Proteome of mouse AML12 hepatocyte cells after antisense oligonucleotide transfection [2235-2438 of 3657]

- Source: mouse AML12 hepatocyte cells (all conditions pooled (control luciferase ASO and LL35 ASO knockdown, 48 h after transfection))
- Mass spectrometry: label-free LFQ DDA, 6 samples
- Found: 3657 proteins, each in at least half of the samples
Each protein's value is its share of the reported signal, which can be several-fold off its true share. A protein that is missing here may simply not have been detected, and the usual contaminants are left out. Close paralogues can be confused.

| rank | gene | protein id | abundance (ppm) | seen in |
| --- | --- | --- | --- | --- |
| 2235 | Paip1 | Q8VE62 | 56 | 6/6 |
| 2236 | Srp9 | P49962 | 56 | 6/6 |
| 2237 | Smg9 | Q9DB90 | 56 | 5/6 |
| 2238 | Vac14 | Q80WQ2 | 56 | 6/6 |
| 2239 | Mapk14 | P47811 | 56 | 6/6 |
| 2240 | Map3k20 | Q9ESL4 | 55 | 6/6 |
| 2241 | Ntmt1 | Q8R2U4 | 55 | 6/6 |
| 2242 | Chmp6 | P0C0A3 | 55 | 4/6 |
| 2243 | Carnmt1 | Q80UY1 | 55 | 6/6 |
| 2244 | Suz12 | Q80U70 | 55 | 6/6 |
| 2245 | Ado | Q6PDY2 | 55 | 6/6 |
| 2246 | Mvd | Q99JF5 | 55 | 5/6 |
| 2247 | Fam98a | Q3TJZ6 | 55 | 6/6 |
| 2248 | Abi1 | Q8CBW3 | 55 | 6/6 |
| 2249 | Ubr5 | Q80TP3 | 55 | 5/6 |
| 2250 | Zc3h11a | Q6NZF1 | 55 | 6/6 |
| 2251 | Camk1 | Q91YS8 | 55 | 6/6 |
| 2252 | Ndufa12 | Q7TMF3 | 55 | 6/6 |
| 2253 | Ptk2b | Q9QVP9 | 55 | 5/6 |
| 2254 | Fip1l1 | Q9D824 | 55 | 6/6 |
| 2255 | Spg21 | Q9CQC8 | 55 | 6/6 |
| 2256 | Myo5b | P21271 | 55 | 6/6 |
| 2257 | Mydgf | Q9CPT4 | 55 | 6/6 |
| 2258 | Rfc5 | Q9D0F6 | 55 | 6/6 |
| 2259 | Osbpl3 | Q9DBS9 | 55 | 6/6 |
| 2260 | Ctr9 | Q62018 | 55 | 6/6 |
| 2261 | Grb2 | Q60631 | 54 | 6/6 |
| 2262 | Aatf | Q9JKX4 | 54 | 6/6 |
| 2263 | Timm23 | Q9WTQ8 | 54 | 6/6 |
| 2264 | Tigar | Q8BZA9 | 54 | 6/6 |
| 2265 | Osbpl11/Osbpl10 | Q8CI95 | 54 | 6/6 |
| 2266 | Palmd | Q9JHU2 | 54 | 6/6 |
| 2267 | Peg3 | Q3URU2 | 54 | 6/6 |
| 2268 | Exosc9 | Q9JHI7 | 54 | 6/6 |
| 2269 | Plcg1 | Q62077 | 54 | 6/6 |
| 2270 | Wdr55 | Q9CX97 | 54 | 6/6 |
| 2271 | Esyt1 | Q3U7R1 | 54 | 6/6 |
| 2272 | Prp4k | Q61136 | 54 | 6/6 |
| 2273 | Pik3c2a | Q61194 | 54 | 6/6 |
| 2274 | Map2k4 | P47809 | 54 | 6/6 |
| 2275 | Psmg3 | Q9CZH3 | 54 | 6/6 |
| 2276 | Wdr3 | Q8BHB4 | 54 | 6/6 |
| 2277 | Jmjd6 | Q9ERI5 | 54 | 5/6 |
| 2278 | Nubp1 | Q9R060 | 54 | 6/6 |
| 2279 | Napg | Q9CWZ7 | 54 | 6/6 |
| 2280 | Exoc6 | Q8R313 | 54 | 6/6 |
| 2281 | Ibtk | Q6ZPR6 | 54 | 5/6 |
| 2282 | Kif11 | Q6P9P6 | 54 | 6/6 |
| 2283 | Akr1c19 | G3X9Y6 | 54 | 6/6 |
| 2284 | Baiap2l1 | Q9DBJ3 | 54 | 5/6 |
| 2285 | Rcl1 | Q9JJT0 | 54 | 6/6 |
| 2286 | Fam83h | Q148V8 | 54 | 6/6 |
| 2287 | Tmbim6 | Q9D2C7 | 54 | 6/6 |
| 2288 | Gnpda1 | O88958 | 53 | 6/6 |
| 2289 | Dcaf13 | Q6PAC3 | 53 | 6/6 |
| 2290 | Mpc2 | Q9D023 | 53 | 6/6 |
| 2291 | Mrpl21 | Q9D1N9 | 53 | 6/6 |
| 2292 | Tmt1b | Q9DD20 | 53 | 5/6 |
| 2293 | Elp1 | Q7TT37 | 53 | 6/6 |
| 2294 | Rrp1b | Q91YK2 | 53 | 6/6 |
| 2295 | Lrrc40 | Q9CRC8 | 53 | 6/6 |
| 2296 | Ccdc91 | Q9D8L5 | 53 | 6/6 |
| 2297 | Inf2 | Q0GNC1 | 53 | 6/6 |
| 2298 | Slc26a2 | Q62273 | 53 | 6/6 |
| 2299 | Farp1 | F8VPU2 | 53 | 6/6 |
| 2300 | Swi5 | Q8K3D3 | 53 | 6/6 |
| 2301 | Phldb2 | Q8K1N2 | 53 | 6/6 |
| 2302 | Snx6 | Q6P8X1 | 53 | 6/6 |
| 2303 | Cobll1 | Q3UMF0 | 53 | 6/6 |
| 2304 | Atxn7l3b | Q3UD01 | 53 | 6/6 |
| 2305 | Brd4 | Q9ESU6 | 53 | 6/6 |
| 2306 | Mccc2 | Q3ULD5 | 53 | 6/6 |
| 2307 | Mrpl3 | Q99N95 | 53 | 5/6 |
| 2308 | Cuta | Q9CQ89 | 53 | 5/6 |
| 2309 | Zfp36l2 | P23949 | 53 | 6/6 |
| 2310 | Mrpl37 | Q921S7 | 53 | 5/6 |
| 2311 | Gtf2b | P62915 | 53 | 6/6 |
| 2312 | Slc25a12 | Q8BH59 | 53 | 6/6 |
| 2313 | Cgnl1 | Q6AW69 | 53 | 6/6 |
| 2314 | Rexo4 | Q6PAQ4 | 52 | 6/6 |
| 2315 | Psmg1 | Q9JK23 | 52 | 6/6 |
| 2316 | Hsd17b7 | O88736 | 52 | 6/6 |
| 2317 | Smarcd2 | Q99JR8 | 52 | 6/6 |
| 2318 | Dctpp1 | Q9QY93 | 52 | 6/6 |
| 2319 | Noc4l | Q8BHY2 | 52 | 6/6 |
| 2320 | Dlg1 | Q811D0 | 52 | 6/6 |
| 2321 | Mocs3 | A2BDX3 | 52 | 6/6 |
| 2322 | Trmt1 | Q3TX08 | 52 | 6/6 |
| 2323 | Heatr3 | Q8BQM4 | 52 | 6/6 |
| 2324 | Adprh | P54923 | 52 | 6/6 |
| 2325 | Htra2 | Q9JIY5 | 52 | 6/6 |
| 2326 | Utp18 | Q5SSI6 | 52 | 6/6 |
| 2327 | Mien1 | Q9CQ86 | 52 | 6/6 |
| 2328 | Dnajc13 | G3X922 | 52 | 6/6 |
| 2329 | Hspa2 | P17156 | 52 | 5/6 |
| 2330 | Tpp1 | O89023 | 52 | 3/6 |
| 2331 | Zcchc8 | Q9CYA6 | 52 | 6/6 |
| 2332 | Baz1a | O88379 | 52 | 6/6 |
| 2333 | Gprc5a | Q8BHL4 | 52 | 6/6 |
| 2334 | Spats2l | Q91WJ7 | 52 | 6/6 |
| 2335 | Vps13c | Q8BX70 | 52 | 6/6 |
| 2336 | Hip1r | Q9JKY5 | 52 | 6/6 |
| 2337 | Mrps27 | Q8BK72 | 52 | 6/6 |
| 2338 | Prpf31 | Q8CCF0 | 52 | 6/6 |
| 2339 | Ppp1r8 | Q8R3G1 | 52 | 6/6 |
| 2340 | Cpsf7 | Q8BTV2 | 51 | 6/6 |
| 2341 | Dus3l | Q91XI1 | 51 | 6/6 |
| 2342 | Atg5 | Q99J83 | 51 | 6/6 |
| 2343 | Rfc4 | Q99J62 | 51 | 6/6 |
| 2344 | Col18a1 | P39061 | 51 | 6/6 |
| 2345 | Cmbl | Q8R1G2 | 51 | 6/6 |
| 2346 | Dynlt1 | P51807 | 51 | 6/6 |
| 2347 | Ripk1 | Q60855 | 51 | 6/6 |
| 2348 | Stim1 | P70302 | 51 | 6/6 |
| 2349 | Swap70 | Q6A028 | 51 | 5/6 |
| 2350 | Ube2s | Q921J4 | 51 | 4/6 |
| 2351 | Ascc2 | Q91WR3 | 51 | 5/6 |
| 2352 | Ppp1r10 | Q80W00 | 51 | 6/6 |
| 2353 | Gapvd1 | Q6PAR5 | 51 | 6/6 |
| 2354 | Minpp1 | Q9Z2L6 | 51 | 6/6 |
| 2355 | Lmnb2 | P21619 | 51 | 6/6 |
| 2356 | Smarcad1 | Q04692 | 51 | 6/6 |
| 2357 | Exosc8 | Q9D753 | 51 | 6/6 |
| 2358 | Rabggta | Q9JHK4 | 51 | 5/6 |
| 2359 | Ipo4 | Q8VI75 | 51 | 6/6 |
| 2360 | Utrn | E9Q6R7 | 51 | 6/6 |
| 2361 | Nufip2 | Q5F2E7 | 51 | 6/6 |
| 2362 | Golph3 | Q9CRA5 | 51 | 6/6 |
| 2363 | Apool | Q78IK4 | 51 | 6/6 |
| 2364 | Ano1 | Q8BHY3 | 51 | 6/6 |
| 2365 | Lsm14a | Q8K2F8 | 51 | 6/6 |
| 2366 | Pak1ip1 | Q9DCE5 | 51 | 6/6 |
| 2367 | Atxn2 | O70305 | 50 | 6/6 |
| 2368 | Ascc3 | E9PZJ8 | 50 | 6/6 |
| 2369 | Utp15 | Q8C7V3 | 50 | 6/6 |
| 2370 | Fam114a1 | Q9D281 | 50 | 6/6 |
| 2371 | Exosc10 | P56960 | 50 | 6/6 |
| 2372 | Crkl | P47941 | 50 | 6/6 |
| 2373 | Unc5b | Q8K1S3 | 50 | 6/6 |
| 2374 | Snx18 | Q91ZR2 | 50 | 6/6 |
| 2375 | Rhot2 | Q8JZN7 | 50 | 5/6 |
| 2376 | Otud6b | Q8K2H2 | 50 | 6/6 |
| 2377 | Mtnd4 | P03911 | 50 | 5/6 |
| 2378 | Mpp1 | P70290 | 50 | 6/6 |
| 2379 | Usp4 | P35123 | 50 | 6/6 |
| 2380 | Opa1 | P58281 | 50 | 6/6 |
| 2381 | Wdfy1 | E9Q4P1 | 50 | 6/6 |
| 2382 | Csk | P41241 | 50 | 6/6 |
| 2383 | Mrps26 | Q80ZS3 | 50 | 5/6 |
| 2384 | Mcmbp | Q8R3C0 | 50 | 6/6 |
| 2385 | Hs1bp3 | Q3TC93 | 50 | 6/6 |
| 2386 | Cstf1 | Q99LC2 | 50 | 6/6 |
| 2387 | Axl | Q00993 | 50 | 6/6 |
| 2388 | Lsm2 | O35900 | 50 | 5/6 |
| 2389 | Arfgap2 | Q99K28 | 49 | 5/6 |
| 2390 | Dip2b | Q3UH60 | 49 | 6/6 |
| 2391 | Rcn2 | Q8BP92 | 49 | 6/6 |
| 2392 | Vps35l | Q8BWQ6 | 49 | 6/6 |
| 2393 | Magt1 | Q9CQY5 | 49 | 3/6 |
| 2394 | Stx3 | Q64704 | 49 | 6/6 |
| 2395 | Cds2 | Q99L43 | 49 | 6/6 |
| 2396 | P4ha1 | Q60715 | 49 | 6/6 |
| 2397 | Bri3bp | Q8BXV2 | 49 | 6/6 |
| 2398 | Pvr | Q91WP1 | 49 | 3/6 |
| 2399 | Cisd2 | Q9CQB5 | 49 | 6/6 |
| 2400 | Samhd1 | Q60710 | 49 | 6/6 |
| 2401 | Spcs3 | Q6ZWQ7 | 49 | 5/6 |
| 2402 | Nup98 | Q6PFD9 | 49 | 6/6 |
| 2403 | Thumpd3 | P97770 | 49 | 6/6 |
| 2404 | Clpb | Q60649 | 49 | 6/6 |
| 2405 | Brd3 | Q8K2F0 | 49 | 6/6 |
| 2406 | Mrps9 | Q9D7N3 | 49 | 6/6 |
| 2407 | Ppil3 | Q9D6L8 | 49 | 3/6 |
| 2408 | Mak16 | Q8BGS0 | 49 | 6/6 |
| 2409 | Polr2l | P62876 | 49 | 4/6 |
| 2410 | Pafah2 | Q8VDG7 | 49 | 3/6 |
| 2411 | Gbf1 | Q6DFZ1 | 49 | 6/6 |
| 2412 | Preb | Q9WUQ2 | 48 | 6/6 |
| 2413 | Rrp9 | Q91WM3 | 48 | 6/6 |
| 2414 | Gnl2 | Q99LH1 | 48 | 6/6 |
| 2415 | Emc3 | Q99KI3 | 48 | 6/6 |
| 2416 | Golga2 | Q921M4 | 48 | 6/6 |
| 2417 | Fermt2 | Q8CIB5 | 48 | 6/6 |
| 2418 | Ncam1 | P13595 | 48 | 6/6 |
| 2419 | Srek1 | Q8BZX4 | 48 | 6/6 |
| 2420 | Xpot | Q9CRT8 | 48 | 6/6 |
| 2421 | Tyms | P07607 | 48 | 6/6 |
| 2422 | Acyp1 | P56376 | 48 | 6/6 |
| 2423 | Ciao1 | Q99KN2 | 48 | 6/6 |
| 2424 | Nup37 | Q9CWU9 | 48 | 6/6 |
| 2425 | Xpo7 | Q9EPK7 | 48 | 6/6 |
| 2426 | Lancl2 | Q9JJK2 | 48 | 6/6 |
| 2427 | Vps4a | Q8VEJ9 | 48 | 6/6 |
| 2428 | Mrpl16 | Q99N93 | 48 | 6/6 |
| 2429 | Ptk2 | P34152 | 48 | 6/6 |
| 2430 | Tollip | Q9QZ06 | 48 | 5/6 |
| 2431 | Prim2 | P33610 | 48 | 6/6 |
| 2432 | Yars2 | Q8BYL4 | 48 | 6/6 |
| 2433 | Zc3hav1 | Q3UPF5 | 48 | 6/6 |
| 2434 | Clasp1 | Q80TV8 | 48 | 6/6 |
| 2435 | Nudt7 | Q99P30 | 48 | 6/6 |
| 2436 | Ermp1 | Q3UVK0 | 48 | 6/6 |
| 2437 | Wnk1 | P83741 | 48 | 6/6 |
| 2438 | Relch | Q148V7 | 48 | 6/6 |